**Compounds identified in a chocolate-flavoured amino-acid-based toddler formula**

Neocate Junior is a hypoallergenic nutritional formula for young children in which protein is supplied as free amino acids instead of intact milk protein. It is fortified with vitamins, and this is the chocolate-flavoured version. A portion was extracted with ethanol, and the compounds were identified by matching fragment spectra from reversed-phase LC-MS/MS in positive ion mode against spectral libraries.

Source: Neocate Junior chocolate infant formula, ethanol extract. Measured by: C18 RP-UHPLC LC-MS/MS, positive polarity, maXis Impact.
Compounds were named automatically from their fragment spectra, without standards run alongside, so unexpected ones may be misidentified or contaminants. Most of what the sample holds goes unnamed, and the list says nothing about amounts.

Arginine
Histidine
Riboflavin
Tryptophan
Tyrosine

Four of the five identifications are free amino acids, which is consistent with a formula built on amino acids. Riboflavin (vitamin B2) is an added vitamin in fortified formulas. Spectral matching of this kind picks up only a small subset of what a formula contains.